## Proteins co-purifying with HA-tagged chloroplast ribosomes versus untagged control in Chlamydomonas reinhardtii at 25 °C (rows 1–255 of 511)

The chloroplast-encoded large-subunit ribosomal protein uL5c was fused to a triple HA tag in Chlamydomonas reinhardtii. This allows chloroplast ribosomes and the proteins bound to them to be captured on anti-HA beads. Cells were kept at 25 °C and crosslinked with formaldehyde in vivo before lysis, which preserves weak and transient contacts. An untagged strain handled the same way shows which proteins bind the beads without the tag.

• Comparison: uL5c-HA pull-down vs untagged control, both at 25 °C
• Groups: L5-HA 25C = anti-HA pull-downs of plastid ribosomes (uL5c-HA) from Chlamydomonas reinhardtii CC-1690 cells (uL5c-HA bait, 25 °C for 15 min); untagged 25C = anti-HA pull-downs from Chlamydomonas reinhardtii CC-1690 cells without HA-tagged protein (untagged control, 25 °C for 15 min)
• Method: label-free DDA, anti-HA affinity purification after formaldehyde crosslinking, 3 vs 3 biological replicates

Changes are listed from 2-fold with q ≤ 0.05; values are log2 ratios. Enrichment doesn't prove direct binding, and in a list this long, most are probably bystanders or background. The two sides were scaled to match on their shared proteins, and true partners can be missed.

Of 1411 proteins compared, 511 were enriched.

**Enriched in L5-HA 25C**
gene_or_accession	protein	log2_ratio	same_direction_in	q
CHLRE_12g517900v5	Protein translocase subunit SecA	+8.6	3/3	0.0002
CHLRE_16g664000v5	SET domain-containing protein	+7.7	3/3	0.001
CHLRE_17g720450v5	Uncharacterized protein	+6.5	3/3	0.0004
CHLRE_11g479750v5	signal-recognition-particle GTPase	+6.5	3/3	0.0004
CHLRE_10g423650v5	Large ribosomal subunit protein uL11c	+6.3	3/3	0.03
CHLRE_01g020918v5	Peptidase M16C associated domain-containing protein	+6.2	3/3	0.0006
CHLRE_06g264350v5	Uncharacterized protein	+6.1	3/3	0.03
CHLRE_07g341850v5	Translation initiation factor IF-2, chloroplastic	+6.0	3/3	0.0002
CHLRE_16g691800v5	Flavodoxin-like domain-containing protein	+5.9	3/3	0.0004
CHLRE_02g108850v5	Large ribosomal subunit protein bL17c	+5.7	3/3	0.01
CHLRE_17g719900v5	CBM20 domain-containing protein	+5.7	3/3	0.0006
CHLRE_07g314650v5	Uncharacterized protein	+5.7	3/3	0.0006
CHLRE_05g245158v5	ArsA/GET3 Anion-transporting ATPase-like domain-containing protein	+5.6	3/3	0.0004
CHLRE_12g501100v5	TRAM domain-containing protein	+5.5	3/3	0.007
CHLRE_06g255100v5	Uncharacterized protein	+5.5	3/3	0.003
CHLRE_16g671950v5	GIY-YIG domain-containing protein	+5.4	3/3	0.0005
CHLRE_09g395880v5	Uncharacterized protein	+5.4	3/3	0.0008
CHLRE_03g144627v5	plant cystathionine gamma-synthase	+5.4	3/3	0.0008
CHLRE_14g624201v5	Thioredoxin domain-containing protein	+5.3	3/3	0.0006
CHLRE_06g282000v5	starch synthase	+5.3	3/3	0.0005
CHLRE_06g265800v5	Large ribosomal subunit protein bL28c	+5.3	3/3	0.03
CHLRE_13g565450v5	Adenylosuccinate lyase	+5.3	3/3	0.0005
CHLRE_01g052100v5	Large ribosomal subunit protein uL18c	+5.2	3/3	0.02
CHLRE_08g368900v5	Alanine--tRNA ligase	+5.1	3/3	0.0005
Cre12.g514850.t1.2		+5.1	3/3	0.0006
CHLRE_16g693202v5	assimilatory sulfite reductase (ferredoxin)	+5.1	3/3	0.0005
CHLRE_17g734548v5	pyruvate, phosphate dikinase	+5.1	3/3	0.001
CHLRE_07g335400v5	ABC transporter domain-containing protein	+5.1	3/3	0.0005
CHLRE_17g712300v5	Uncharacterized protein	+5.1	3/3	0.0005
Cre-1.g2717054.t1.p1		+5.1	3/3	0.01
CHLRE_12g510800v5	Mg-protoporphyrin IX chelatase	+5.0	3/3	0.002
Cre-1.g2716986.t1.p1		+5.0	3/3	0.0005
CHLRE_06g306601v5	anthranilate synthase	+5.0	3/3	0.0008
Cre-1.g2717059.t1.p1		+5.0	3/3	0.01
ERY2	Large ribosomal subunit protein uL22c	+4.9	3/3	0.02
Cre02.g085450.t1.2		+4.9	3/3	0.0005
CHLRE_12g528700v5	Uncharacterized protein	+4.9	3/3	0.0007
CHLRE_17g727700v5	RNA helicase	+4.9	3/3	0.0002
CHLRE_07g319300v5	Uncharacterized protein	+4.9	3/3	0.002
CHLRE_07g314150v5	Zeta-carotene desaturase	+4.8	3/3	0.0004
CHLRE_03g207400v5	VWFA domain-containing protein	+4.8	3/3	0.0005
CHLRE_08g364800v5	phosphoribosylformylglycinamidine synthase	+4.8	3/3	0.0006
CHLRE_10g421700v5	Glycerol-3-phosphate dehydrogenase [NAD(+)]	+4.8	3/3	0.0005
CHLRE_02g090850v5	Clp R domain-containing protein	+4.7	3/3	0.0005
CHLRE_09g411900v5	Serine hydroxymethyltransferase	+4.7	3/3	0.0004
CHLRE_11g479500v5	Large ribosomal subunit protein uL4c	+4.7	3/3	0.01
CHLRE_05g242000v5	Mg-protoporphyrin IX chelatase	+4.7	3/3	0.0008
Cre-1.g2717058.t1.p1		+4.6	3/3	0.01
CHLRE_02g142206v5	Uncharacterized protein	+4.6	3/3	0.007
Cre16.g656400.t1.2		+4.6	3/3	0.0004
CHLRE_14g612450v5	Large ribosomal subunit protein uL15/eL18 domain-containing protein	+4.6	3/3	0.02
CHLRE_02g091050v5	Delta-aminolevulinic acid dehydratase	+4.6	3/3	0.0005
CHLRE_10g440050v5	NAD-dependent epimerase/dehydratase domain-containing protein	+4.6	3/3	0.002
CHLRE_01g032650v5	Transaldolase	+4.6	3/3	0.002
CHLRE_10g451900v5	threonine synthase	+4.5	3/3	0.0008
CHLRE_13g581650v5	Uncharacterized protein	+4.5	3/3	0.003
CHLRE_01g021251v5	argininosuccinate lyase	+4.5	3/3	0.0008
Cre06.g252650.t1.2		+4.5	3/3	0.01
CHLRE_06g272850v5	Uncharacterized protein	+4.5	3/3	0.03
CHLRE_13g603225v5	AAA+ ATPase domain-containing protein	+4.5	3/3	0.0005
CHLRE_05g234651v5	Glucose-6-phosphate 1-epimerase	+4.5	3/3	0.0006
CHLRE_01g001750v5	peptidylprolyl isomerase	+4.4	3/3	0.001
CHLRE_11g467723v5	3-oxoacyl-[acyl-carrier-protein] synthase	+4.4	3/3	0.0007
CHLRE_08g365692v5	Uncharacterized protein	+4.4	3/3	0.0006
CHLRE_12g556050v5	Large ribosomal subunit protein bL9c	+4.4	3/3	0.01
CHLRE_09g415950v5	Large ribosomal subunit protein uL6 alpha-beta domain-containing protein	+4.4	3/3	0.009
CHLRE_02g088900v5	Ribosomal protein	+4.3	3/3	0.02
CHLRE_48g761197v5	Large ribosomal subunit protein uL3c	+4.3	3/3	0.008
CHLRE_17g734450v5	Uncharacterized protein	+4.3	3/3	0.01
CHLRE_07g352800v5	tRNA ligase phosphodiesterase domain-containing protein	+4.3	3/3	0.002
CHLRE_12g552200v5	Alpha-1,4 glucan phosphorylase	+4.2	3/3	0.0006
CHLRE_09g386200v5	RNA-editing substrate-binding complex 6 protein domain-containing protein	+4.2	3/3	0.0008
Cre09.g394750.t1.2		+4.1	3/3	0.0005
CHLRE_03g145747v5	Chorismate synthase	+4.1	3/3	0.0007
CHLRE_16g685550v5	Cysteine synthase	+4.1	3/3	0.002
CHLRE_11g467700v5	Uroporphyrinogen decarboxylase	+4.1	3/3	0.0006
CHLRE_07g331550v5	Phosphoserine aminotransferase	+4.1	3/3	0.003
CHLRE_12g546050v5	1-deoxy-D-xylulose-5-phosphate reductoisomerase	+4.1	3/3	0.002
CHLRE_07g335200v5	Elongation factor Tu, chloroplastic	+4.0	3/3	0.0006
CHLRE_01g050100v5	diaminopimelate decarboxylase	+4.0	3/3	0.0006
Cre02.g073550.t1.2		+4.0	3/3	0.002
CHLRE_02g076250v5	Elongation factor G, chloroplastic	+4.0	3/3	0.0002
Cre02.g087700.t1.2		+4.0	3/3	0.003
CHLRE_12g490350v5	4-hydroxy-3-methylbut-2-en-1-yl diphosphate synthase (ferredoxin), chloroplastic	+3.9	3/3	0.0004
CHLRE_12g507550v5	Uncharacterized protein	+3.9	3/3	0.002
CHLRE_13g579566v5	Carbohydrate binding module family 25 domain-containing protein	+3.8	3/3	0.002
Cre-1.g2717055.t1.p1		+3.8	3/3	0.02
CHLRE_12g513950v5	Uncharacterized protein	+3.8	3/3	0.01
Cre-1.g2716966.t1.p1		+3.8	3/3	0.005
CHLRE_07g313700v5	glutamate--tRNA ligase	+3.8	3/3	0.003
Cre-1.g2717057.t1.p1		+3.7	3/3	0.01
CHLRE_14g616600v5	G domain-containing protein	+3.7	3/3	0.001
CHLRE_08g372950v5	4-hydroxy-3-methylbut-2-enyl diphosphate reductase	+3.7	3/3	0.001
Cre-1.g2716979.t1.p1		+3.7	3/3	0.0005
CHLRE_16g691000v5	Elongation factor P	+3.7	3/3	0.008
CHLRE_04g223150v5	RAP domain-containing protein	+3.7	3/3	0.003
CHLRE_14g621650v5	Malonyl-CoA:ACP transacylase (MAT) domain-containing protein	+3.7	3/3	0.01
Cre03.g188250.t1.2		+3.7	3/3	0.002
GSA	Glutamate-1-semialdehyde 2,1-aminomutase, chloroplastic	+3.6	3/3	0.0004
CHLRE_17g734200v5	Aminotransferase class I/classII large domain-containing protein	+3.6	3/3	0.005
Cre10.g435800.t1.2		+3.6	3/3	0.003
CHLRE_16g692901v5	CobW C-terminal domain-containing protein	+3.6	3/3	0.003
CHLRE_08g378150v5	Glucose-6-phosphate 1-dehydrogenase	+3.6	3/3	0.001
CHLRE_10g458500v5	aspartate kinase	+3.6	3/3	0.001
CHLRE_06g258733v5	2-isopropylmalate synthase	+3.6	3/3	0.001
CHLRE_10g421200v5	Uncharacterized protein	+3.5	3/3	0.02
CHLRE_03g206600v5	dihydroxy-acid dehydratase	+3.5	3/3	0.002
CHLRE_16g659950v5	Uncharacterized protein	+3.5	3/3	0.0005
CHLRE_06g278148v5	2-hydroxy-3-oxopropionate reductase	+3.5	3/3	0.0005
CHLRE_05g240850v5	Uncharacterized protein	+3.5	3/3	0.001
CHLRE_17g718950v5	Ribulose bisphosphate carboxylase/oxygenase activase, chloroplastic	+3.5	3/3	0.002
CHLRE_02g099850v5	Pyruvate dehydrogenase E1 component subunit alpha	+3.5	3/3	0.005
CHLRE_17g723250v5	Uncharacterized protein	+3.5	3/3	0.007
Cre-1.g2716998.t1.p1		+3.4	3/3	0.0009
CHLRE_12g498500v5	PDZ domain-containing protein	+3.4	3/3	0.005
Cre12.g507650.t2.1		+3.4	3/3	0.005
CHLRE_12g537581v5	MGS-like domain-containing protein	+3.4	3/3	0.0005
CHLRE_01g037850v5	Lipoyl-binding domain-containing protein	+3.4	3/3	0.002
CHLRE_01g004500v5	Aconitase/3-isopropylmalate dehydratase large subunit alpha/beta/alpha domain-containing protein	+3.4	3/3	0.0006
CHLRE_03g156050v5	Ribosome-recycling factor, chloroplastic	+3.3	3/3	0.03
CHLRE_01g016514v5	Dihydrolipoyl dehydrogenase	+3.3	3/3	0.0006
Cre07.g342150.t1.2		+3.3	3/3	0.0006
CHLRE_06g300800v5	Uncharacterized protein	+3.3	3/3	0.03
CHLRE_13g567950v5	Glucose-1-phosphate adenylyltransferase	+3.3	3/3	0.0007
CHLRE_12g531900v5	Flavodoxin-like domain-containing protein	+3.3	3/3	0.009
CHLRE_05g237450v5	Sigma 54 modulation/S30EA ribosomal protein C-terminal domain-containing protein	+3.3	3/3	0.01
PETs	Polyprotein of EF-Ts, chloroplastic	+3.3	3/3	0.001

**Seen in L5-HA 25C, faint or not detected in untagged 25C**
gene	name	replicates_detected
CHLRE_13g566150v5	rRNA methyltransferase 1, mitochondrial	3/3
CHLRE_04g217932v5	50S ribosomal protein L35	3/3
CHLRE_09g407900v5	S-adenosylmethionine-dependent methyltransferase domain-containing protein	3/3
CHLRE_06g287050v5	Uncharacterized protein	3/3
CHLRE_09g395600v5	Uncharacterized protein	3/3
CHLRE_15g639650v5	RAP domain-containing protein	3/3
CHLRE_09g390986v5	Aminoacyl-transfer RNA synthetases class-II family profile domain-containing protein	3/3
CHLRE_01g027150v5	Uncharacterized protein	3/3
CHLRE_48g761147v5	Uncharacterized protein	3/3
CHLRE_14g627150v5	NFACT RNA-binding domain-containing protein	3/3
CHLRE_03g156500v5	Uncharacterized protein	3/3
CHLRE_03g181500v5	4-alpha-glucanotransferase	3/3
CHLRE_15g644051v5	MoxR domain-containing protein	3/3
CHLRE_03g189350v5	DUF7148 domain-containing protein	3/3
CHLRE_07g334250v5	SET domain-containing protein	3/3
CHLRE_01g016300v5	EF-hand domain-containing protein	3/3
CHLRE_12g519550v5	Uncharacterized protein	3/3
CHLRE_10g429150v5	anthranilate phosphoribosyltransferase	3/3
CHLRE_16g662000v5	ATP-dependent RNA helicase	3/3
CHLRE_14g620300v5	anthranilate synthase	3/3
Cre07.g334800.t2.1		3/3
CHLRE_03g184550v5	DUF1995 domain-containing protein	3/3
CHLRE_03g151000v5	Uncharacterized protein	3/3
CHLRE_12g518900v5	NADP-dependent oxidoreductase domain-containing protein	3/3
CHLRE_01g006150v5	Tr-type G domain-containing protein	3/3
CHLRE_12g555951v5	CMP/dCMP-type deaminase domain-containing protein	3/3
CHLRE_03g186000v5	MEKHLA domain-containing protein	3/3
CHLRE_11g481115v5	C2H2-type domain-containing protein	3/3
CHLRE_02g073700v5	Uroporphyrinogen decarboxylase	3/3
CHLRE_02g076300v5	Uroporphyrinogen decarboxylase	3/3
CHLRE_01g052601v5	Peptidase U32 collagenase domain-containing protein	3/3
PETF	Ferredoxin, chloroplastic	3/3
CHLRE_02g078750v5	Uncharacterized protein	3/3
CHLRE_03g181250v5	NAD(P)-binding domain-containing protein	3/3
CHLRE_14g627850v5	4-hydroxy-tetrahydrodipicolinate reductase	3/3
CHLRE_16g676850v5	AAA+ ATPase domain-containing protein	3/3
CHLRE_04g231418v5	Protein kinase domain-containing protein	3/3
CHLRE_16g658526v5	Uncharacterized protein	3/3
CHLRE_36g759647v5	Sucrose phosphatase-like domain-containing protein	3/3
CHLRE_02g100050v5	Prolyl 4-hydroxylase alpha subunit domain-containing protein	3/3
CHLRE_03g185250v5	Starch synthase, chloroplastic/amyloplastic	3/3
CHLRE_03g191950v5	RimM N-terminal domain-containing protein	3/3
CHLRE_06g261500v5	GST N-terminal domain-containing protein	3/3
CHLRE_08g363874v5	Alpha-glucan water dikinase phosphohistidine-like domain-containing protein	3/3
CHLRE_13g606050v5	Tyrosine--tRNA ligase	3/3
CHLRE_04g216950v5	beta-ketoacyl-[acyl-carrier-protein] synthase III	3/3
CHLRE_01g005950v5	FAD-binding FR-type domain-containing protein	3/3
CHLRE_16g684900v5	Uncharacterized protein	3/3
CHLRE_06g269650v5	CBM20 domain-containing protein	3/3
CHLRE_02g143000v5	Glycerol-3-phosphate acyltransferase, chloroplastic	3/3
CHLRE_01g053000v5	Glycerol-3-phosphate dehydrogenase [NAD(+)]	3/3
CHLRE_08g368950v5	3-dehydroquinate synthase, chloroplastic	3/3
CHLRE_01g053288v5	RNA 3'-terminal-phosphate cyclase (ATP)	3/3
CHLRE_14g630301v5	CRM domain-containing protein	3/3
CHLRE_01g006950v5	Fructose-bisphosphate aldolase	3/3
CHLRE_01g049132v5	ADP-ribosyl cyclase/cyclic ADP-ribose hydrolase	3/3
CHLRE_02g082250v5	Homoserine kinase	3/3
CHLRE_09g402997v5	Uncharacterized protein	3/3
CHLRE_12g524500v5	Rubisco LSMT substrate-binding domain-containing protein	3/3
CHLRE_13g605900v5	Uncharacterized protein	3/3
CHLRE_11g467596v5	Uncharacterized protein	3/3
CHLRE_02g077100v5	Glutamate--cysteine ligase	3/3
CHLRE_07g335300v5	3-oxoacyl-[acyl-carrier-protein] synthase	3/3
CHLRE_13g561850v5	Carbohydrate kinase PfkB domain-containing protein	3/3
CHLRE_06g301650v5	Uncharacterized protein	3/3
CHLRE_01g045902v5	MIP18 family-like domain-containing protein	3/3
CHLRE_07g350400v5	Peptidyl-prolyl cis-trans isomerase	3/3
CHLRE_13g566300v5	Uncharacterized protein	3/3
CHLRE_01g024251v5	ATP-dependent helicase HrpB	3/3
CHLRE_10g438650v5	adenylate kinase	3/3
CHLRE_03g203730v5	Protease Do-like PDZ domain-containing protein	3/3
CHLRE_12g500650v5	RNB domain-containing protein	3/3
CHLRE_01g015950v5	Threonylcarbamoyl-AMP synthase	3/3
Cre-1.g2717007.t1.p1		3/3
CHLRE_16g683081v5	YchJ-like middle NTF2-like domain-containing protein	3/3
Cre06.g296700.t1.2		3/3
CHLRE_09g396139v5	AAA+ ATPase domain-containing protein	3/3
CHLRE_01g032700v5	Uncharacterized protein	3/3
CHLRE_06g278142v5	Uncharacterized protein	3/3
CHLRE_17g744947v5	tRNA/rRNA methyltransferase SpoU type domain-containing protein	3/3
CHLRE_03g146087v5	Fe2OG dioxygenase domain-containing protein	3/3
CHLRE_10g433100v5	Uncharacterized protein	3/3
CHLRE_05g238322v5	tryptophan--tRNA ligase	3/3
CHLRE_15g640450v5	RAP domain-containing protein	3/3
CHLRE_01g069472v5	cysteine--tRNA ligase	3/3
CHLRE_10g428678v5	tRNA uridine 5-carboxymethylaminomethyl modification enzyme C-terminal subdomain domain-containing protein	3/3
CHLRE_03g202100v5	Uncharacterized protein	3/3
CHLRE_07g348800v5	Uncharacterized protein	3/3
CHLRE_06g273750v5	ABC transporter domain-containing protein	3/3
CHLRE_02g076550v5	Uncharacterized protein	3/3
CHLRE_02g077350v5	Histidinol dehydrogenase, chloroplastic	3/3
CHLRE_05g245900v5	Branched-chain-amino-acid aminotransferase	3/3
CHLRE_06g273050v5	Uncharacterized protein	3/3
CHLRE_01g014800v5	DNA mismatch repair proteins mutS family domain-containing protein	3/3
CHLRE_05g231000v5	Uncharacterized protein	3/3
CHLRE_01g039750v5	Peptide deformylase	3/3
CHLRE_04g215150v5	Starch synthase, chloroplastic/amyloplastic	3/3
Cre03.g200431.t1.1		3/3
CHLRE_03g144707v5	phosphoglucomutase (alpha-D-glucose-1,6-bisphosphate-dependent)	3/3
CHLRE_01g025250v5	riboflavin kinase	3/3
CHLRE_11g467633v5	Uncharacterized protein	3/3
CHLRE_13g577100v5	Acyl carrier protein	3/3
CHLRE_17g747347v5	G domain-containing protein	3/3
CHLRE_06g262650v5	RAP domain-containing protein	3/3
CHLRE_06g281800v5	Uncharacterized protein	3/3
CHLRE_01g053950v5	Uncharacterized protein	3/3
CHLRE_08g369000v5	DUF1995 domain-containing protein	3/3
CHLRE_18g749497v5	phosphoribosylamine--glycine ligase	3/3
CHLRE_12g535700v5	Uncharacterized protein	3/3
CHLRE_17g713850v5	serine O-acetyltransferase	3/3
CHLRE_13g580550v5	Uncharacterized protein	3/3
CHLRE_16g694850v5	Arginine biosynthesis bifunctional protein ArgJ, chloroplastic	3/3
CHLRE_18g748397v5	Uncharacterized protein	3/3
CHLRE_09g389400v5	FAD-dependent oxidoreductase 2 FAD binding domain-containing protein	3/3
CHLRE_13g572900v5	oligopeptidase A	3/3
Cre06.g278163.t1.1		3/3
CHLRE_02g141706v5	Era-type G domain-containing protein	3/3
CHLRE_02g095077v5	CBS domain-containing protein	3/3
CHLRE_06g290150v5	DUF7912 domain-containing protein	3/3
CHLRE_13g568150v5	Uncharacterized protein	3/3
CHLRE_13g586350v5	Photolyase/cryptochrome alpha/beta domain-containing protein	3/3
CHLRE_02g079700v5	aspartate carbamoyltransferase	3/3
CHLRE_12g502950v5	RNA-binding S4 domain-containing protein	3/3
CHLRE_03g205600v5	Uncharacterized protein	3/3
CHLRE_09g393900v5	GTP cyclohydrolase II	3/3
CHLRE_14g626350v5	Uncharacterized protein	3/3
CHLRE_16g661550v5	Uncharacterized protein	3/3
CHLRE_17g739550v5	Uncharacterized protein	3/3

The most enriched proteins include chloroplast large-subunit ribosomal proteins (uL11c, bL17c, bL28c, uL18c) and factors that act on ribosomes or nascent chains: translation initiation factor IF-2, the SecA translocase, a signal-recognition-particle GTPase and alanyl-tRNA ligase. Because crosslinking also captures indirect and weak partners, enriched metabolic enzymes such as starch synthase need not bind the ribosome directly.